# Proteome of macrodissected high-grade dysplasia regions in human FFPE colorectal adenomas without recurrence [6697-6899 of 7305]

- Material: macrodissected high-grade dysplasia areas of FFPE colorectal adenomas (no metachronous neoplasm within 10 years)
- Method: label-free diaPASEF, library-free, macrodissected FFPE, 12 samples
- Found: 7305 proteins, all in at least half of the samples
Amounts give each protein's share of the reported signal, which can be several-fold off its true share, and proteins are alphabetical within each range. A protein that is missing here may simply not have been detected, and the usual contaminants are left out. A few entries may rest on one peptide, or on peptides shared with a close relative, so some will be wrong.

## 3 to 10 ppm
gene	protein_id	protein
AADAT	Q8N5Z0	Kynurenine/alpha-aminoadipate aminotransferase, mitochondrial
AAR2	Q9Y312	Protein AAR2 homolog
AASS	Q9UDR5	Alpha-aminoadipic semialdehyde synthase, mitochondrial
ACE2	Q9BYF1	Angiotensin-converting enzyme 2
ACTR8	Q9H981	Actin-related protein 8
ADCY3	O60266	Adenylate cyclase type 3
ADH6	P28332	Alcohol dehydrogenase 6
ADRA2A	P08913	Alpha-2A adrenergic receptor
AFAP1L2	Q8N4X5	Actin filament-associated protein 1-like 2
AKTIP	Q9H8T0	AKT-interacting protein
ALG6	Q9Y672	Dolichyl pyrophosphate Man9GlcNAc2 alpha-1,3-glucosyltransferase
ALKBH3	Q96Q83	Alpha-ketoglutarate-dependent dioxygenase alkB homolog 3
ALPL	P05186	Alkaline phosphatase, tissue-nonspecific isozyme
ANKH	Q9HCJ1	Mineralization regulator ANKH
AP1S2	P56377	AP-1 complex subunit sigma-2
APLP2	Q06481	Amyloid beta precursor like protein 2
ARHGEF10	O15013	Rho guanine nucleotide exchange factor 10
ARHGEF28	Q8N1W1	Rho guanine nucleotide exchange factor 28
ARID2	Q68CP9	AT-rich interactive domain-containing protein 2
ARK2N	Q96B23	Protein ARK2N
ARMH3	Q5T2E6	Armadillo-like helical domain-containing protein 3
ASH1L	Q9NR48	Histone-lysine N-methyltransferase ASH1L
ATAD2	Q6PL18	ATPase family AAA domain-containing protein 2
AVIL	O75366	Advillin
BCLAF3	A2AJT9	BCLAF1 and THRAP3 family member 3
BLOC1S2	Q6QNY1	Biogenesis of lysosome-related organelles complex 1 subunit 2
C6	P13671	Complement component C6
C7	P10643	Complement component C7
CA12	O43570	Carbonic anhydrase 12
CAMK1	Q14012	Calcium/calmodulin-dependent protein kinase type 1
CAV2	P51636	Caveolin-2
CCM2	Q9BSQ5	Cerebral cavernous malformations 2 protein
CCN2	P29279	CCN family member 2
CD247	P20963	T-cell surface glycoprotein CD3 zeta chain
CD6	P30203	T-cell differentiation antigen CD6
CD81	P60033	CD81 antigen
CENPF	P49454	Centromere protein F
CHD2	O14647	Chromodomain-helicase-DNA-binding protein 2
CHI3L1	P36222	Chitinase-3-like protein 1
CHPF	Q8IZ52	Chondroitin sulfate synthase 2
CHPF2	Q9P2E5	Chondroitin sulfate glucuronyltransferase
CIR1	Q86X95	Corepressor interacting with RBPJ 1
CLIC6	Q96NY7	Chloride intracellular channel protein 6
COL8A1	P27658	Collagen alpha-1(VIII) chain
CPE	P16870	Carboxypeptidase E
CPM	P14384	Carboxypeptidase M
CPXM1	Q96SM3	Probable carboxypeptidase X1
CREBBP	Q92793	CREB-binding protein
CRTC2	Q53ET0	CREB-regulated transcription coactivator 2
CUEDC1	Q9NWM3	CUE domain-containing protein 1
CYTH4	Q9UIA0	Cytohesin-4
DENND11	A4D1U4	DENN domain-containing protein 11
DGCR2	P98153	Integral membrane protein DGCR2/IDD
DGKQ	P52824	Diacylglycerol kinase theta
DHX34	Q14147	Probable ATP-dependent RNA helicase DHX34
DNAJC15	Q9Y5T4	DnaJ homolog subfamily C member 15
DNMT3A	Q9Y6K1	DNA (cytosine-5)-methyltransferase 3A
DOLPP1	Q86YN1	Dolichyldiphosphatase 1
DUOXA2	Q1HG44	Dual oxidase maturation factor 2
EBAG9	O00559	Receptor-binding cancer antigen expressed on SiSo cells
EML1	O00423	Echinoderm microtubule-associated protein-like 1
EMSY	Q7Z589	BRCA2-interacting transcriptional repressor EMSY
ERCC6	Q03468	DNA excision repair protein ERCC-6
ETV3	P41162	ETS translocation variant 3
FAM117B	Q6P1L5	Protein FAM117B
FAM76A	Q8TAV0	Protein FAM76A
FANCD2	Q9BXW9	Fanconi anemia group D2 protein
FBXO21	O94952	F-box only protein 21
FBXO4	Q9UKT5	F-box only protein 4
FER1L4	A9Z1Z3	
FKBP7	Q9Y680	Peptidyl-prolyl cis-trans isomerase FKBP7
FRG1	Q14331	Protein FRG1
FUT11	Q495W5	GDP-fucose protein O-fucosyltransferase 4
GINS1	Q14691	DNA replication complex GINS protein PSF1
GLT8D1	Q68CQ7	Glycosyltransferase 8 domain-containing protein 1
GORASP1	Q9BQQ3	Golgi reassembly-stacking protein 1
GPR180	Q86V85	Integral membrane protein GPR180
GPSM3	Q9Y4H4	G-protein-signaling modulator 3
GRK6	P43250	G protein-coupled receptor kinase 6
GTF2H3	Q13889	General transcription factor IIH subunit 3
HLA-DOA	P06340	HLA class II histocompatibility antigen, DO alpha chain
HYCC1	Q9BYI3	Hyccin
IFNGR1	P15260	Interferon gamma receptor 1
IFT56	A0AVF1	Intraflagellar transport protein 56
IFT70A	Q86WT1	Intraflagellar transport protein 70A
IGHV1-3	A0A0C4DH29	Immunoglobulin heavy variable 1-3
IGHV4-4	A0A075B6R2	Immunoglobulin heavy variable 4-4
INTS12	Q96CB8	Integrator complex subunit 12
IP6K1	Q92551	Inositol hexakisphosphate kinase 1
IPO13	O94829	Importin-13
IRF5	Q13568	Interferon regulatory factor 5
IRF8	Q02556	Interferon regulatory factor 8
JMJD7	P0C870	Bifunctional peptidase and (3S)-lysyl hydroxylase JMJD7
KCNH2	Q12809	Voltage-gated inwardly rectifying potassium channel KCNH2
KIF1A	A0A6Q8PFJ8	plus-end-directed kinesin ATPase
KIF22	Q14807	Kinesin-like protein KIF22
KRTCAP2	Q8N6L1	Dolichyl-diphosphooligosaccharide--protein glycosyltransferase subunit KCP2
LARP1B	A0A3B3ISF0	La ribonucleoprotein 1B
LDHAL6B	Q9BYZ2	L-lactate dehydrogenase A-like 6B
LGALS2	P05162	Galectin-2
LGALSL	Q3ZCW2	Galectin-related protein
LIPT1	Q9Y234	Lipoyl amidotransferase LIPT1, mitochondrial
LMBRD1	Q9NUN5	Lysosomal cobalamin transport escort protein LMBD1
LPGAT1	Q92604	Acyl-CoA:lysophosphatidylglycerol acyltransferase 1
LRRC8C	Q8TDW0	Volume-regulated anion channel subunit LRRC8C
MARK1	Q9P0L2	Serine/threonine-protein kinase MARK1
MAU2	Q9Y6X3	MAU2 chromatid cohesion factor homolog
MFHAS1	Q9Y4C4	Malignant fibrous histiocytoma-amplified sequence 1
MGMT	P16455	Methylated-DNA--protein-cysteine methyltransferase
MPDU1	O75352	Mannose-P-dolichol utilization defect 1 protein
MRPL30	Q8TCC3	Large ribosomal subunit protein uL30m
MRPL32	Q9BYC8	Large ribosomal subunit protein bL32m
MRPL57	Q9BQC6	Large ribosomal subunit protein mL63
MRPS33	Q9Y291	Small ribosomal subunit protein mS33
MSL1	Q68DK7	Male-specific lethal 1 homolog
MTFR1	Q15390	Mitochondrial fission regulator 1
MTRR	Q9UBK8	Methionine synthase reductase
MVB12B	Q9H7P6	Multivesicular body subunit 12B
NUDT15	Q9NV35	Nucleotide triphosphate diphosphatase NUDT15
OAF	Q86UD1	Out at first protein homolog
ORC3	Q9UBD5	Origin recognition complex subunit 3
PABPC1L	Q4VXU2	Polyadenylate-binding protein 1-like
PAPLN	O95428	Papilin
PCSK1	P29120	Neuroendocrine convertase 1
PCYOX1L	Q8NBM8	Prenylcysteine oxidase 1-like
PEX10	O60683	Peroxisome biogenesis factor 10
PHLDB2	Q86SQ0	Pleckstrin homology-like domain family B member 2
PIK3CG	P48736	Phosphatidylinositol 4,5-bisphosphate 3-kinase catalytic subunit gamma isoform
PIK3IP1	Q96FE7	Phosphoinositide-3-kinase-interacting protein 1
PIK3R2	O00459	Phosphatidylinositol 3-kinase regulatory subunit beta
PLCE1	Q9P212	1-phosphatidylinositol 4,5-bisphosphate phosphodiesterase epsilon-1
PLD2	O14939	Phospholipase D2
PLEKHA2	Q9HB19	Pleckstrin homology domain-containing family A member 2
PLEKHG1	Q9ULL1	Pleckstrin homology domain-containing family G member 1
POLR3E	Q9NVU0	DNA-directed RNA polymerase III subunit RPC5
POP4	O95707	Ribonuclease P protein subunit p29
PPARG	P37231	Peroxisome proliferator-activated receptor gamma
PPP3R2	Q96LZ3	Calcineurin subunit B type 2
PRIM2	P49643	DNA primase large subunit
PRKAR1B	P31321	cAMP-dependent protein kinase type I-beta regulatory subunit
PRPF18	Q99633	Pre-mRNA-splicing factor 18
PRXL2C	Q7RTV5	Peroxiredoxin-like 2C
PSD3	Q9NYI0	PH and SEC7 domain-containing protein 3
PTDSS2	Q9BVG9	Phosphatidylserine synthase 2
PTGDS	P41222	Prostaglandin-H2 D-isomerase
R3HCC1	Q9Y3T6	R3H and coiled-coil domain-containing protein 1
RAC3	P60763	Ras-related C3 botulinum toxin substrate 3
RAD9A	Q99638	Cell cycle checkpoint control protein RAD9A
RAPGEF2	Q9Y4G8	Rap guanine nucleotide exchange factor 2
RCCD1	A6NED2	RCC1 domain-containing protein 1
RCE1	Q9Y256	CAAX prenyl protease 2
RFX5	P48382	DNA-binding protein RFX5
RINL	Q6ZS11	Ras and Rab interactor-like protein
RNF2	Q99496	E3 ubiquitin-protein ligase RING2
RTEL1	Q9NZ71	Regulator of telomere elongation helicase 1
S100B	P04271	Protein S100-B
SAPCD2	Q86UD0	Suppressor APC domain-containing protein 2
SASH1	O94885	SAM and SH3 domain-containing protein 1
SGCB	Q16585	Beta-sarcoglycan
SIPA1L1	O43166	Signal-induced proliferation-associated 1-like protein 1
SKAP2	O75563	Src kinase-associated phosphoprotein 2
SLC30A5	Q8TAD4	Proton-coupled zinc antiporter SLC30A5
SLC39A4	Q6P5W5	Zinc transporter ZIP4
SLC4A10	Q6U841	Sodium-driven chloride bicarbonate exchanger
SMC6	Q96SB8	Structural maintenance of chromosomes protein 6
SMG7	Q92540	Nonsense-mediated mRNA decay factor SMG7
SNCG	O76070	Gamma-synuclein
SP1	P08047	Transcription factor Sp1
SP110	Q9HB58	Sp110 nuclear body protein
SRP19	P09132	Signal recognition particle 19 kDa protein
SRPX2	O60687	Sushi repeat-containing protein SRPX2
SSNA1	O43805	Microtubule nucleation factor SSNA1
ST3GAL1	Q11201	CMP-N-acetylneuraminate-beta-galactosamide-alpha-2,3-sialyltransferase 1
STAT4	Q14765	Signal transducer and activator of transcription 4
SYT7	O43581	Synaptotagmin-7
TAF1	P21675	Transcription initiation factor TFIID subunit 1
TAF8	Q7Z7C8	Transcription initiation factor TFIID subunit 8
TBC1D12	O60347	TBC1 domain family member 12
TBC1D7	Q9P0N9	TBC1 domain family member 7
TCEAL1	Q15170	Transcription elongation factor A protein-like 1
TDRD7	Q8NHU6	Tudor domain-containing protein 7
TEX2	Q8IWB9	Testis-expressed protein 2
TK1	P04183	Thymidine kinase, cytosolic
TP53	P04637	Cellular tumor antigen p53
TP53BP2	Q13625	Apoptosis-stimulating of p53 protein 2
TRIM13	O60858	E3 ubiquitin-protein ligase TRIM13
TTC9	Q92623	Tetratricopeptide repeat protein 9A
TTL	Q8NG68	Tubulin--tyrosine ligase
TVP23C/TVP23B	Q96ET8	Golgi apparatus membrane protein TVP23 homolog C
TYMS	P04818	Thymidylate synthase
UBE2A	P49459	Ubiquitin-conjugating enzyme E2 A
UMAD1	C9J7I0	UBAP1-MVB12-associated (UMA)-domain containing protein 1
UNKL	Q9H9P5	Putative E3 ubiquitin-protein ligase UNKL
VGLL4	Q14135	Transcription cofactor vestigial-like protein 4
WDR54	Q9H977	WD repeat-containing protein 54
XYLT2	Q9H1B5	Xylosyltransferase 2
ZBTB40	Q9NUA8	Zinc finger and BTB domain-containing protein 40
ZFAND6	Q6FIF0	AN1-type zinc finger protein 6
ZG16	O60844	Zymogen granule membrane protein 16
ZMIZ2	Q8NF64	Zinc finger MIZ domain-containing protein 2
ZNF511	Q8NB15	Zinc finger protein 511
ZNF524	Q96C55	Zinc finger protein 524
ZNF845	Q96IR2	Zinc finger protein 845